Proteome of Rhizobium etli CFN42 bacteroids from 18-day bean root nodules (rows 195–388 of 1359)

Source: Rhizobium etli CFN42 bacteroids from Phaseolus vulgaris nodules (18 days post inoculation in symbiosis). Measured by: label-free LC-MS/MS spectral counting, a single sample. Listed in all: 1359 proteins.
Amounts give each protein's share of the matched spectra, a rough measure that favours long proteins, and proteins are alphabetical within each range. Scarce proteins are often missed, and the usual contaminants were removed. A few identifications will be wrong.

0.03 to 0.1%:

| gene | protein |
| --- | --- |
| abfA | non-reducing end alpha-L-arabinofuranosidase |
| acsA | Acetyl-coenzyme A synthetase |
| adhA-2 | alcohol dehydrogenase |
| adhI-1 | S-(hydroxymethyl)glutathione dehydrogenase |
| amn | AMP nucleosidase |
| apt | Adenine phosphoribosyltransferase |
| argC | N-acetyl-gamma-glutamyl-phosphate reductase |
| argH | Argininosuccinate lyase |
| atpG | ATP synthase gamma chain |
| clpA | ATP-dependent Clp protease ATP-binding subunit CplA |
| coaBC | Coenzyme A biosynthesis bifunctional protein CoaBC |
| cobS-1 | Cobaltochelatase subunit CobS |
| cpo-1 | Non-heme chloroperoxidase 1 |
| csd | Cysteine desulfurase |
| ctpA | Carboxy-terminal processing protease |
| degP-2 | Probable periplasmic serine endoprotease DegP-like |
| der | GTPase Der |
| dksA | RNA polymerase-binding transcription factor DksA |
| dnaX | DNA polymerase III subunit gamma/tau |
| exoB-3 | UDP-glucose 4-epimerase |
| fabB | 3-oxoacyl-[acyl-carrier-protein] synthase 1 |
| fabF-3 | Beta-ketoacyl-acyl-carrier-protein synthase II 3 |
| fixC | Protein FixC |
| fixG | Cbb3-type cytochrome-c oxidase accessory nitrogen fixation protein FixG |
| ftsZ-2 | Cell division protein FtsZ |
| galM | Aldose 1-epimerase |
| gcvP | Glycine dehydrogenase (decarboxylating) |
| GGE46_001192 | Protein-L-isoaspartate O-methyltransferase |
| GGE46_001774 | dCTP deaminase |
| GGE46_002175 | Metallopeptidase family protein |
| GGE46_002876 | Homospermidine synthase |
| GGE46_002889 | UTP--glucose-1-phosphate uridylyltransferase |
| GGE46_003367 | Succinate-semialdehyde dehydrogenase/glutarate-semialdehyde dehydrogenase |
| GGE46_005707 | DNA-binding GntR family transcriptional regulator |
| GGE46_005740 | Aryl-alcohol dehydrogenase-like predicted oxidoreductase |
| GGE46_005766 | L-lactate dehydrogenase (Cytochrome) |
| GGE46_005789 | Lipopolysaccharide export system ATP-binding protein |
| GGE46_006118 | Nitrogenase iron-molybdenum cofactor biosynthesis protein NifN |
| GGE46_006153 | Alkanesulfonate monooxygenase SsuD/methylene tetrahydromethanopterin reductase-like flavin-dependent oxidoreductase (Luciferase family) |
| glgE | Alpha-1,4-glucan:maltose-1-phosphate maltosyltransferase |
| glmM | Phosphoglucosamine mutase |
| glyA | Serine hydroxymethyltransferase |
| glyS | Glycine--tRNA ligase beta subunit |
| gor | Glutathione reductase |
| gpmA | 2,3-bisphosphoglycerate-dependent phosphoglycerate mutase |
| grpE | Protein GrpE |
| gshB | Glutathione synthetase |
| hemB | Delta-aminolevulinic acid dehydratase |
| hflX | GTPase HflX |
| htpG | Chaperone protein HtpG |
| hutU-2 | Urocanate hydratase |
| ileS | Isoleucine--tRNA ligase |
| ilvI | Acetolactate synthase |
| kduI | 4-deoxy-L-threo-5-hexosulose-uronate ketol-isomerase |
| leuC | 3-isopropylmalate dehydratase large subunit |
| ligA | DNA ligase |
| lpxA | Acyl-[acyl-carrier-protein]--UDP-N-acetylglucosamine O-acyltransferase |
| metG | Methionine--tRNA ligase |
| mfd | Transcription-repair-coupling factor |
| mgtE | Magnesium transporter MgtE |
| murB | UDP-N-acetylenolpyruvoylglucosamine reductase |
| murE | UDP-N-acetylmuramoyl-L-alanyl-D-glutamate--2,6-diaminopimelate ligase |
| nodA | Nodulation protein A |
| noeJ | mannose-1-phosphate guanylyltransferase |
| noeK | Phosphomannomutase |
| ntrY | histidine kinase |
| nuoC | NADH-quinone oxidoreductase subunit C |
| NXC12_CH00017 | Polyhydroxyalkanoate depolymerase protein |
| NXC12_CH00018 | Transmembrane protein |
| NXC12_CH00026 | DNA 3'-5' helicase |
| NXC12_CH00092 | Mannitol dehydrogenase protein |
| NXC12_CH00139 | prephenate dehydratase |
| NXC12_CH00143 | Carbohydrate/purine kinase protein |
| NXC12_CH00156 | Peptidase M20 family protein |
| NXC12_CH00232 | Aminoglycoside phosphotransferase protein |
| NXC12_CH00373 | Transporter-associated domain-containing protein |
| NXC12_CH00375 | PhoH-like protein |
| NXC12_CH00391 | L-ornithine N(alpha)-acyltransferase |
| NXC12_CH00453 | Hydrolase-like protein |
| NXC12_CH00465 | Manganese catalase protein |
| NXC12_CH00604 | Aminotransferase |
| NXC12_CH00850 | HAD superfamily hydrolase protein |
| NXC12_CH00879 | Iron-sulfur cluster carrier protein |
| NXC12_CH00921 | Ring-hydroxylating dioxygenase protein |
| NXC12_CH01001 | GGDEF/EAL domain-containing protein |
| NXC12_CH01003 | Zn-dependent peptidase M16 family protein |
| NXC12_CH01104 | Elongation factor G |
| NXC12_CH01212 | Alpha/beta hydrolase family protein |
| NXC12_CH01292 | HSP20 family heat shock protein |
| NXC12_CH01368 | Glycosyltransferase family 2 protein |
| NXC12_CH01381 | Histidinol-phosphate aminotransferase protein |
| NXC12_CH01446 | MOSC domain-containing protein |
| NXC12_CH01469 | Cytokinin riboside 5'-monophosphate phosphoribohydrolase |
| NXC12_CH01511 | Oxidoreductase protein |
| NXC12_CH01513 | Nitrilotriacetate monooxygenase component A protein |
| NXC12_CH01589 | histidine kinase |
| NXC12_CH01805 | Uncharacterized protein |
| NXC12_CH01874 | NAD-dependent epimerase/dehydratase family protein |
| NXC12_CH01898 | Long-chain fatty acid transporter protein |
| NXC12_CH01903 | Deoxyguanosinetriphosphate triphosphohydrolase-like protein |
| NXC12_CH02056 | Ubiquinone biosynthesis hydroxylase protein |
| NXC12_CH02224 | DEAD/DEAH box type DNA/RNA helicase protein |
| NXC12_CH02374 | histidine kinase |
| NXC12_CH02390 | Isochorismatase-like protein |
| NXC12_CH02397 | ABC transporter substrate-binding protein |
| NXC12_CH02428 | Phospho-2-dehydro-3-deoxyheptonate aldolase |
| NXC12_CH02498 | AsnC family transcriptional regulator protein |
| NXC12_CH02537 | 3-oxoacyl-(Acyl-carrier-protein) synthase protein |
| NXC12_CH02559 | Adenylate/guanylate cyclase protein |
| NXC12_CH02628 | Thioredoxin-like protein |
| NXC12_CH02703 | NAD-dependent nucleoside-diphosphate-sugar epimerase protein |
| NXC12_CH02754 | Luciferase-like monooxygenase protein |
| NXC12_CH02802 | Phenazine biosynthesis PhzC/PhzF-like protein |
| NXC12_CH02810 | Aldo/keto reductase protein |
| NXC12_CH02830 | FGGY family carbohydrate kinase protein |
| NXC12_CH02843 | NADH:ubiquinone reductase (non-electrogenic) |
| NXC12_CH02847 | MarR family transcriptional regulator protein |
| NXC12_CH02900 | UPF0229 protein NXC12_CH02900 |
| NXC12_CH02970 | Thiamine pyrophosphate protein |
| NXC12_CH02980 | N-formylglutamate amidohydrolase protein |
| NXC12_CH03134 | SAM-dependent methyltransferase protein |
| NXC12_CH03167 | MoxR-like ATPase protein |
| NXC12_CH03170 | Glutamine amidotransferase-like domain-containing protein |
| NXC12_CH03197 | DUF2333 family protein |
| NXC12_CH03206 | Omega amino acid--pyruvate aminotransferase protein |
| NXC12_CH03252 | Lysophospholipase/methyltransferase domain-containing protein |
| NXC12_CH03281 | Dihydroxy-acid/6-phosphogluconate dehydratase protein |
| NXC12_CH03327 | Transcriptional regulator SARP family/tetratricopeptide repeat domain-containing protein |
| NXC12_CH03333 | Glycosyltransferase family 1 protein |
| NXC12_CH03468 | Ribonuclease E domain-containing protein |
| NXC12_CH03648 | OmpA/MotB family outer membrane protein |
| NXC12_CH03729 | Transglutaminase-like protein |
| NXC12_CH03842 | Adenylate cyclase family 3 protein |
| NXC12_CH03856 | Adenylate cyclase family 3 protein |
| NXC12_CH03947 | TIGR02302 family protein |
| NXC12_CH04064 | HemY domain-containing protein |
| NXC12_CH04082 | Short-chain dehydrogenase/reductase SDR family protein |
| NXC12_CH04093 | RNA 2',3'-cyclic phosphodiesterase |
| NXC12_CH04128 | Exodeoxyribonuclease III xth protein |
| NXC12_CH04134 | 2-octaprenyl-6-methoxyphenyl hydroxylase protein |
| NXC12_CH04149 | Membrane dipeptidase protein |
| NXC12_CH04217 | FAD dependent oxidoreductase protein |
| NXC12_CH04223 | Microcystinase C |
| NXC12_PB00054 | Dihydroxy-acid/6-phosphogluconate dehydratase protein |
| NXC12_PB00121 | Universal stress protein A |
| NXC12_PC00024 | histidine kinase |
| NXC12_PC00034 | Multidrug ABC transporter permease/ATP-binding protein |
| NXC12_PC00085 | FAD dependent oxidoreductase protein |
| NXC12_PC00334 | Indoleacetamide hydrolase |
| NXC12_PC00452 | TfuA-like domain-containing protein |
| NXC12_PC00453 | YcaO-like protein |
| NXC12_PD00482 | Cytochrome P450 protein |
| NXC12_PE00402 | Aromatic-amino-acid aminotransferase protein |
| NXC12_PE00405 | Maltokinase |
| NXC12_PE00603 | Beta alanine--pyruvate transaminase protein |
| pdhC | Acetyltransferase component of pyruvate dehydrogenase complex |
| pdxJ | Pyridoxine 5'-phosphate synthase |
| pepA | Probable cytosol aminopeptidase |
| petB | Cytochrome b |
| phoP | Virulence response regulator PhoP |
| phoR | histidine kinase |
| prc | Tail-specific protease |
| preT | dihydrouracil dehydrogenase (NAD(+)) |
| proS | Proline--tRNA ligase |
| psd | Phosphatidylserine decarboxylase proenzyme |
| purC-2 | Phosphoribosylaminoimidazole-succinocarboxamide synthase |
| purF | Amidophosphoribosyltransferase |
| pyrG | CTP synthase |
| pyrH | Uridylate kinase |
| ribB | 3,4-dihydroxy-2-butanone 4-phosphate synthase |
| ribF | Riboflavin biosynthesis protein |
| rplE | Large ribosomal subunit protein uL5 |
| rpsC | Small ribosomal subunit protein uS3 |
| rpsD | Small ribosomal subunit protein uS4 |
| rpsE | Small ribosomal subunit protein uS5 |
| rpsM | Small ribosomal subunit protein uS13 |
| secDF-1 | Multifunctional fusion protein |
| secDF-2 | Multifunctional fusion protein |
| serA | D-3-phosphoglycerate dehydrogenase |
| speB-1 | Agmatinase 1 |
| sthA | Soluble pyridine nucleotide transhydrogenase |
| thrC | Threonine synthase |
| thrS | Threonine--tRNA ligase |
| tldD | Protein TldD |
| topA | DNA topoisomerase 1 |
| treY | Maltooligosyl trehalose synthase |
| typA | Large ribosomal subunit assembly factor BipA |
| ugpB-2 | sn-glycerol-3-phosphate-binding periplasmic protein UgpB |
| uvrC | UvrABC system protein C |
| uxaC | Uronate isomerase |
| valS | Valine--tRNA ligase |
| virB11 | Type IV secretion system protein |
| xdhB | Xanthine dehydrogenase molybdopterin binding subunit XdhB |
| xthA | Exodeoxyribonuclease III |